# Cricetulus griseus Pumilio homolog 1 (I79_004160) [G3H1X1]

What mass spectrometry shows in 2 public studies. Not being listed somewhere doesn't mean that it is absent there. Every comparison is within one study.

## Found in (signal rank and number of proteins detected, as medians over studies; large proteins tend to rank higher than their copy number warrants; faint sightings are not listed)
* CHO-K1GS cells	no. 2600 of 4700 (1 study)
* CHO-K1 cells	no. 2700 of 5000 (2 studies, 2500 to 2900)

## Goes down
* non-antibody-producing CHO-K1GS cells grown in shake-flask culture; stationary phase (168 h) vs exponential growth phase (96 h): 2.2-fold (n=4)